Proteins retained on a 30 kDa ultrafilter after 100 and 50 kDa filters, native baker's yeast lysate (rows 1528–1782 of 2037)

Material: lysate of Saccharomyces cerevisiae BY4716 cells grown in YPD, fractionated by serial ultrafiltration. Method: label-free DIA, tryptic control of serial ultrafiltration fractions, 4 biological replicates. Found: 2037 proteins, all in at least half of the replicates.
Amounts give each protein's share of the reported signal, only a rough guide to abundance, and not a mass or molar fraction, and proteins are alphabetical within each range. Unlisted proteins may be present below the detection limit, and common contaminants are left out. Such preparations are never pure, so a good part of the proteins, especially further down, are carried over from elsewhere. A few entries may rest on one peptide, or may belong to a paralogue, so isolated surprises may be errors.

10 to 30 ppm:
Metallothionein expression activator (ACE2)	annotated in: nucleus
Adenylosuccinate synthetase (ADE12)	annotated in: cytoplasm
Bifunctional purine biosynthesis protein ADE17 (ADE17)	annotated in: cytoplasm and cytosol
Iron-regulated transcriptional activator AFT1 (AFT1)	annotated in: nucleus
Hsp90 co-chaperone AHA1 (AHA1)	annotated in: cytoplasm
Altered inheritance of mitochondria protein 9, mitochondrial (AIM9)	annotated in: mitochondrion
Arrestin-related trafficking adapter 6 (ALY1)	annotated in: cytoplasm
Apurinic-apyrimidinic endonuclease 1 (APN1)	annotated in: nucleus
Actin-related protein 2/3 complex subunit 1 (ARC40)	annotated in: cytoplasm and cytoskeleton
Arginine biosynthesis bifunctional protein ArgJ, mitochondrial (ARG7)	annotated in: mitochondrion
Actin-regulating kinase 1 (ARK1)	annotated in: cytoplasm and cytoskeleton
Actin-related protein 2 (ARP2)	annotated in: cytoplasm and cytoskeleton
Actin-related protein 3 (ARP3)	annotated in: cytoplasm and cytoskeleton
Asparagine synthetase [glutamine-hydrolyzing] 2 (ASN2)
Autophagy-related protein 8 (ATG8)	annotated in: cytoplasmic vesicle and cvt vesicle membrane
ATP synthase subunit gamma, mitochondrial (ATP3)	annotated in: mitochondrion
Late secretory pathway protein AVL9 (AVL9)	annotated in: cytoplasm
Target of rapamycin complex 2 subunit AVO2 (AVO2)	annotated in: cell membrane and vacuole
Vacuolar amino acid transporter 1 (AVT1)	annotated in: vacuole
Vacuolar amino acid transporter 3 (AVT3)	annotated in: vacuole
Axial budding pattern protein 2 (AXL2)	annotated in: cell membrane
Bud site selection protein 20 (BUD20)	annotated in: nucleus and cytoplasm
Bud site selection protein 22 (BUD22)	annotated in: nucleus
Pre-mRNA-splicing factor BUD31 (BUD31)	annotated in: nucleus
Ubiquitin ligase-binding protein BUL1 (BUL1)	annotated in: cytoplasm
Arginase (CAR1)
Ornithine aminotransferase (CAR2)	annotated in: cytoplasm
Serine/threonine-protein kinase CBK1 (CBK1)
Cell division control protein 25 (CDC25)	annotated in: membrane
Protein phosphatase PP2A regulatory subunit B (CDC55)
Serine/threonine-protein kinase CLA4 (CLA4)
Protein CMS1 (CMS1)	annotated in: nucleus
Cytochrome c oxidase-assembly factor COX23, mitochondrial (COX23)	annotated in: cytoplasm and mitochondrion
Mediator of RNA polymerase II transcription subunit 9 (CSE2)	annotated in: nucleus
Secreted protein CSS3 (CSS3)	annotated in: cytoplasm and secreted
RQC trigger complex subunit CUE3 (CUE3)	annotated in: cytoplasm
Transcriptional activator protein CUP2 (CUP2)	annotated in: nucleus
Adenylate cyclase (CYR1)
ATP-dependent RNA helicase DBP10 (DBP10)	annotated in: nucleus and nucleolus
DER1-like family member protein 1 (DFM1)	annotated in: endoplasmic reticulum
ATP-dependent RNA helicase DHH1 (DHH1)	annotated in: cytoplasm and p-body
Dynamin-related protein DNM1 (DNM1)	annotated in: mitochondrion
Transcriptional regulatory protein DOT6 (DOT6)	annotated in: nucleus
Dolichol-phosphate mannosyltransferase (DPM1)	annotated in: endoplasmic reticulum
Phospholipid-transporting ATPase DRS2 (DRS2)	annotated in: Golgi and endosome membrane
DSC E3 ubiquitin ligase complex subunit 2 (DSC2)	annotated in: membrane
Protein DSF2 (DSF2)
Kinetochore-associated protein DSN1 (DSN1)	annotated in: nucleus and chromosome
DUB-associated factor 1 (DUF1)	annotated in: cytoplasm
tRNA-dihydrouridine(47) synthase [NAD(P)(+)] (DUS3)	annotated in: cytoplasm and nucleus
Chromatin modification-related protein EAF3 (EAF3)	annotated in: nucleus
Chromatin modification-related protein EAF7 (EAF7)	annotated in: nucleus
Ribosomal RNA small subunit methyltransferase NEP1 (EMG1)	annotated in: nucleus and nucleolus
Putative glucokinase-2 (EMI2)	annotated in: cytoplasm
Epsin-4 (ENT4)
Acetyl-CoA acetyltransferase (ERG10)	annotated in: cytoplasm and cytosol
Phosphomevalonate kinase (ERG8)	annotated in: cytoplasm
Protein ERP2 (ERP2/ERP4)	annotated in: endoplasmic reticulum
Protein ESC2 (ESC2)	annotated in: cytoplasm and nucleus
Enoyl-[acyl-carrier-protein] reductase, mitochondrial (ETR1)	annotated in: mitochondrion
Hsp70 nucleotide exchange factor FES1 (FES1)	annotated in: cytoplasm
Flavin carrier protein 2 (FLC2)	annotated in: endoplasmic reticulum
Protein FMP16, mitochondrial (FMP16)	annotated in: mitochondrion
Oxaloacetate tautomerase FMP41, mitochondrial (FMP41)	annotated in: mitochondrion
Phenylalanine--tRNA ligase beta subunit (FRS1)	annotated in: cytoplasm
Fumarate hydratase, mitochondrial (FUM1)	annotated in: mitochondrion and cytoplasm
H/ACA ribonucleoprotein complex subunit GAR1 (GAR1)	annotated in: nucleus and nucleolus
Translation initiation factor eIF2B subunit gamma (GCD1)	annotated in: cytoplasm and cytosol
Rab GDP-dissociation inhibitor (GDI1)	annotated in: cytoplasm
Protein GDS1 (GDS1)
Golgi to ER traffic protein 4 (GET4)	annotated in: cytoplasm
GLC7-interacting protein 4 (GIP4)	annotated in: cytoplasm
Nitrogen regulatory protein GLN3 (GLN3)	annotated in: nucleus
High-affinity glutamine permease (GNP1)	annotated in: mitochondrion
Monothiol glutaredoxin-4 (GRX4)
Glutathione S-transferase 1 (GTT1)	annotated in: endoplasmic reticulum
Elongation factor 1 alpha-like protein (HBS1)	annotated in: cytoplasm
Histone H4 (HHF1)	annotated in: nucleus and chromosome
HAT1-interacting factor 1 (HIF1)	annotated in: nucleus
1-(5-phosphoribosyl)-5-[(5-phosphoribosylamino)methylideneamino] imidazole-4-carboxamide isomerase (HIS6)	annotated in: cytoplasm
Hypoxanthine-guanine phosphoribosyltransferase (HPT1)	annotated in: cytoplasm and nucleus
U2 snRNP component HSH155 (HSH155)	annotated in: nucleus
High temperature lethal protein 1 (HTL1)	annotated in: nucleus
Proline-rich protein HUA1 (HUA1)	annotated in: cytoplasm
Low-affinity glucose transporter HXT1 (HXT1)	annotated in: membrane
Vacuolar membrane-associated protein IML1 (IML1)	annotated in: vacuole
ISWI one complex protein 4 (IOC4)	annotated in: nucleus
U2 snRNP component IST3 (IST3)	annotated in: cytoplasm and nucleus
ISWI chromatin-remodeling complex ATPase ISW1 (ISW1)	annotated in: nucleus
RNA polymerase II nuclear localization protein IWR1 (IWR1)	annotated in: cytoplasm and nucleus
Intrastrand cross-link recognition protein (IXR1)	annotated in: nucleus
DnaJ-like chaperone JEM1 (JEM1)	annotated in: endoplasmic reticulum and nucleus
Serine/threonine protein kinase KIN1 (KIN1)	annotated in: cytoplasm and cell membrane
KRR1 small subunit processome component (KRR1)	annotated in: nucleus and nucleolus
Leucine aminopeptidase 2 (LAP2)	annotated in: cytoplasm and nucleus
U3 small nucleolar ribonucleoprotein protein LCP5 (LCP5)	annotated in: nucleus and nucleolus
Lipid droplet organization protein LDO45 (LDO45)	annotated in: endoplasmic reticulum and lipid droplet
PX domain-containing protein LEC1 (LEC1)	annotated in: endoplasmic reticulum and lipid droplet
Transcriptional regulatory protein LGE1 (LGE1)	annotated in: nucleus
Monopolin complex subunit LRS4 (LRS4)	annotated in: nucleus and nucleolus
LSM1-LSM7 complex subunit LSM1 (LSM1)	annotated in: nucleus and cytoplasm
Protein LSM12 (LSM12)	annotated in: cytoplasm and nucleus
LSM complex subunit LSM4 (LSM4)	annotated in: nucleus and cytoplasm
Protein LSO1 (LSO1)	annotated in: nucleus and cytoplasm
Protein LSO2 (LSO2)	annotated in: nucleus and cytoplasm
Homocitrate synthase, mitochondrial (LYS21)	annotated in: mitochondrion
Spindle assembly checkpoint component MAD1 (MAD1)	annotated in: nucleus
NAD-dependent malic enzyme, mitochondrial (MAE1)	annotated in: mitochondrion
Mitochondrial acidic protein MAM33 (MAM33)	annotated in: mitochondrion
Transcription factor MBP1 (MBP1)	annotated in: nucleus
Mitochondrial F-box protein MFB1 (MFB1)	annotated in: mitochondrion
THO complex subunit MFT1 (MFT1)	annotated in: nucleus
Probable lipase MIL1 (MIL1)	annotated in: Golgi and early endosome membrane
DBF2 kinase activator protein MOB1 (MOB1)	annotated in: cytoplasm and nucleus
Vacuolar fusion protein MON1 (MON1)	annotated in: endosome and multivesicular body membrane
Double-strand break repair protein MRE11 (MRE11)	annotated in: nucleus and chromosome
Small ribosomal subunit protein mS27 (MRP13)	annotated in: mitochondrion
Large ribosomal subunit protein uL24m (MRPL40)	annotated in: mitochondrion
Ribosome assembly factor MRT4 (MRT4)	annotated in: nucleus and nucleolus
Methylenetetrahydrofolate dehydrogenase [NAD(+)] (MTD1)	annotated in: cytoplasm and nucleus
Myosin-2 (MYO2)	annotated in: bud neck and bud tip
Multisite-specific tRNA:(cytosine-C(5))-methyltransferase (NCL1)	annotated in: nucleus and nucleolus
Glycylpeptide N-tetradecanoyltransferase (NMT1)	annotated in: cytoplasm
Nucleolar protein 4 (NOP4)	annotated in: nucleus and nucleolus
Nuclear protein localization protein 4 (NPL4)	annotated in: cytoplasm and perinuclear region
Putative RNA-binding protein involved in heterochromatin assembly (NRP1)	annotated in: chromosome and nucleus
Pre-mRNA-splicing factor NTR2 (NTR2)	annotated in: cytoplasm and nucleus
Nuclear GTP-binding protein NUG1 (NUG1)	annotated in: nucleus
Fumarate reductase 2 (OSM1)	annotated in: mitochondrion
Phosphatidic acid phosphohydrolase 1 (PAH1)	annotated in: cytoplasm and nucleus
Mitochondrial import inner membrane translocase subunit TIM14 (PAM18)	annotated in: mitochondrion
Protein PDC2 (PDC2)
Pleiotropic ABC efflux transporter of multiple drugs (PDR5)	annotated in: cell membrane
Peflin (PEF1)	annotated in: cytoplasm and nucleus
Syntaxin PEP12 (PEP12)	annotated in: membrane
E3 ubiquitin-protein ligase PEP5 (PEP5)	annotated in: vacuole
Protein PET117, mitochondrial (PET117)	annotated in: mitochondrion
Prohibitin-2 (PHB2)	annotated in: mitochondrion
4-nitrophenylphosphatase (PHO13)
Phosphatidylinositol 4-kinase PIK1 (PIK1)	annotated in: nucleus and Golgi
Serine/threonine-protein kinase PKH3 (PKH3)
Plasma membrane ATPase 1 (PMA1)	annotated in: cell membrane
Serine/threonine-protein phosphatase PP-Z2 (PPZ2)
Actin-regulating kinase PRK1 (PRK1)	annotated in: cytoplasm and cytoskeleton
Gamma-glutamyl phosphate reductase (PRO2)
Pre-mRNA-processing protein 45 (PRP45)	annotated in: nucleus
Serine/threonine-protein kinase PRR1 (PRR1)	annotated in: cytoplasm
Eukaryotic translation initiation factor 3 subunit B (PRT1)	annotated in: cytoplasm
mRNA-binding protein PUF3 (PUF3)	annotated in: mitochondrion and cytoplasm
Multisubstrate pseudouridine synthase 7 (PUS7)	annotated in: nucleus and cytoplasm
Cytochrome b-c1 complex subunit 2, mitochondrial (QCR2)	annotated in: mitochondrion
DNA repair protein RAD2 (RAD2)	annotated in: nucleus
Regulator of V-ATPase in vacuolar membrane protein 1 (RAV1)	annotated in: endomembrane system
Ribosome-interacting GTPase 1 (RBG1)	annotated in: cytoplasm
Ribokinase (RBK1)	annotated in: cytoplasm and nucleus
DNA repair and recombination protein RDH54 (RDH54)	annotated in: nucleus
Regulator of drug sensitivity 2 (RDS2)	annotated in: cytoplasm and nucleus
Coatomer subunit zeta (RET3)	annotated in: cytoplasm and Golgi
Oligoribonuclease, mitochondrial (REX2)	annotated in: mitochondrion
GTP-binding protein RHO3 (RHO3)	annotated in: cell membrane
Translation initiation factor RLI1 (RLI1)	annotated in: cytoplasm and nucleus
Protein arginine N-methyltransferase 2 (RMT2)	annotated in: cytoplasm and nucleus
ATP-dependent RNA helicase ROK1 (ROK1)	annotated in: nucleus and nucleolus
DNA-directed RNA polymerase I subunit RPA190 (RPA190)	annotated in: nucleus and nucleolus
DNA-directed RNA polymerase III subunit RPC9 (RPC17)	annotated in: nucleus
DNA-directed RNA polymerase III subunit RPC8 (RPC25)	annotated in: nucleus
DNA-directed RNA polymerase III subunit RPC7 (RPC31)	annotated in: nucleus
Ribosome biogenesis protein RPF2 (RPF2)	annotated in: nucleus and nucleolus
Large ribosomal subunit protein uL13A (RPL16A)	annotated in: cytoplasm
Large ribosomal subunit protein eL27A (RPL27A)	annotated in: cytoplasm
Large ribosomal subunit protein eL8B (RPL8B)	annotated in: cytoplasm
26S proteasome regulatory subunit RPN5 (RPN5)
Small ribosomal subunit protein uS13A (RPS18A/RPS18B)	annotated in: cytoplasm
Small ribosomal subunit protein uS8A (RPS22A/RPS22B)	annotated in: cytoplasm
Small ribosomal subunit protein eS8A (RPS8A/RPS8B)	annotated in: cytoplasm
Ribosome quality control complex subunit 1 (RQC1)	annotated in: cytoplasm
25S rRNA (adenine(645)-N(1))-methyltransferase (RRP8)	annotated in: nucleus and nucleolus
Regulator of rDNA transcription protein 14 (RRT14)	annotated in: nucleus and nucleolus
Chromatin structure-remodeling complex subunit RSC9 (RSC9)	annotated in: nucleus
Reduced viability upon starvation protein 161 (RVS161)	annotated in: cytoplasm and cytoskeleton
Rab guanine nucleotide exchange factor SEC2 (SEC2)	annotated in: bud neck and bud tip
Protein transport protein SEC24 (SEC24)	annotated in: cytoplasm and cytoplasmic vesicle
Histone-lysine N-methyltransferase, H3 lysine-36 specific (SET2)	annotated in: nucleus and chromosome
SED5-binding protein 3 (SFB3)	annotated in: cytoplasm and Golgi
SAGA complex subunit SGF11 (SGF11)	annotated in: nucleus
Sedoheptulose 1,7-bisphosphatase (SHB17)	annotated in: cytoplasm and nucleus
SNF1 protein kinase subunit beta-2 (SIP2)	annotated in: cytoplasm and cell membrane
NAD-dependent histone deacetylase SIR2 (SIR2)	annotated in: nucleus and nucleolus
E3 SUMO-protein ligase SIZ1 (SIZ1)	annotated in: cytoplasm and nucleus
Superkiller protein 7 (SKI7)	annotated in: cytoplasm
Small nuclear ribonucleoprotein F (SMX3)	annotated in: nucleus and cytoplasm
Kinesin-related protein SMY1 (SMY1)	annotated in: cytoplasm and cytoskeleton
Transcription regulatory protein SNF2 (SNF2)	annotated in: nucleus
Sorting nexin-3 (SNX3)	annotated in: cytoplasm and Golgi
Spindle pole body component SPC42 (SPC42)	annotated in: nucleus and cytoplasm
Pre-mRNA-splicing factor SPP381 (SPP381)	annotated in: nucleus
FACT complex subunit SPT16 (SPT16)	annotated in: nucleus and chromosome
Signal recognition particle subunit SRP21 (SRP21)	annotated in: cytoplasm and nucleus
RNA polymerase II subunit A C-terminal domain phosphatase SSU72 (SSU72)	annotated in: nucleus
Zinc finger protein STP3 (STP3)	annotated in: nucleus
Transcription initiation factor IIB (SUA7)	annotated in: nucleus
Oxysterol-binding protein homolog 1 (SWH1)	annotated in: Golgi and nucleus
Arf guanine nucleotide exchange factor SYT1 (SYT1)	annotated in: cytoplasm
Transcription initiation factor TFIID subunit 1 (TAF1)	annotated in: nucleus
SAGA complex/transcription factor TFIID complex subunit TAF9 (TAF9)	annotated in: nucleus
Protein TBF1 (TBF1)	annotated in: nucleus and chromosome
Probable ATP-dependent kinase TDA10 (TDA10)	annotated in: cytoplasm and nucleus
Putative oxidoreductase TDA3 (TDA3)	annotated in: cytoplasm and late endosome
Transcription initiation factor IIF subunit beta (TFG2)	annotated in: nucleus
Sterol esterase TGL1 (TGL1)	annotated in: lipid droplet and membrane
THO complex subunit 2 (THO2)	annotated in: nucleus
Mitochondrial import inner membrane translocase subunit TIM44 (TIM44)	annotated in: mitochondrion
Mitochondrial import inner membrane translocase subunit TIM50 (TIM50)	annotated in: mitochondrion
Temperature shock-inducible protein 1 (TIP1)	annotated in: secreted and cell wall
Cold shock-induced protein TIR1 (TIR1)	annotated in: secreted and cell wall
Transcription initiation factor IIA large subunit (TOA1)	annotated in: cytoplasm and nucleus
Mitochondrial import receptor subunit TOM20 (TOM20)	annotated in: mitochondrion
Protein phosphatase PP2A regulatory subunit A (TPD3)
cAMP-dependent protein kinase type 2 (TPK2)
Alpha,alpha-trehalose-phosphate synthase [UDP-forming] 56 kDa subunit (TPS1)	annotated in: cytoplasm
Transposon Ty1-LR4 Gag polyprotein (TY1A-LR4)	annotated in: cytoplasm
Transposon Ty1-PR3 Gag-Pol polyprotein (TY1B-PR3)	annotated in: cytoplasm and nucleus
NEDD8-conjugating enzyme UBC12 (UBC12)
Ubiquitin-conjugating enzyme E2 4 (UBC4)
Ubiquitin carboxyl-terminal hydrolase 10 (UBP10)	annotated in: nucleus and chromosome
Ubiquitin ligase complex F-box protein UFO1 (UFO1)
UTP--glucose-1-phosphate uridylyltransferase (UGP1)
Sterol uptake control protein 2 (UPC2)	annotated in: nucleus
U3 small nucleolar RNA-associated protein 22 (UTP22)	annotated in: nucleus and nucleolus
VPS4-associated protein 1 (VFA1)	annotated in: cytoplasm and endosome
V-type proton ATPase subunit C (VMA5)	annotated in: vacuole
Vacuolar protein sorting-associated protein 51 (VPS51)	annotated in: Golgi and endosome membrane
Vacuolar transporter chaperone 3 complex subunit 3 (VTC3)	annotated in: vacuole and cytoplasm
Uncharacterized protein YBR225W (YBR225W)
Uncharacterized protein YDR391C (YDR391C)	annotated in: cytoplasm and nucleus
Uncharacterized protein YGL082W (YGL082W)	annotated in: cytoplasm and nucleus
Uncharacterized protein YGL108C (YGL108C)	annotated in: cytoplasm and cytosol
Uncharacterized protein YJR107C-A (YJR107C-A)
Uncharacterized protein YJR142W (YJR142W)
Uncharacterized protein YKL023W (YKL023W)	annotated in: cytoplasm
Mitochondrial hydrolase YKR070W (YKR070W)	annotated in: mitochondrion
Uncharacterized SVF1-like protein YLR225C (YLR225C)	annotated in: cytoplasm
Uncharacterized transcriptional regulatory protein YLR278C (YLR278C)	annotated in: nucleus
Uncharacterized protein YLR363W-A (YLR363W-A)	annotated in: nucleus
Damage-control phosphatase YMR027W (YMR027W)
Uncharacterized protein YMR196W (YMR196W)
Uncharacterized deoxyribonuclease YMR262W (YMR262W)
Uncharacterized protein YNL050C (YNL050C)
Broad-specificity phosphatase YOR283W (YOR283W)	annotated in: cytoplasm and nucleus
Vacuolar cation-transporting ATPase YPK9 (YPK9)	annotated in: vacuole
Uncharacterized protein YPL229W (YPL229W)	annotated in: cytoplasm
GTP-binding protein YPT1 (YPT1)	annotated in: endoplasmic reticulum and Golgi
Y' element ATP-dependent helicase protein 1 copy 4 (YRF1-4/YRF1-3/YRF1-7/…)
Zinc finger chaperone ZPR1 (ZPR1)	annotated in: cytoplasm and nucleus
Glucose-6-phosphate 1-dehydrogenase (ZWF1)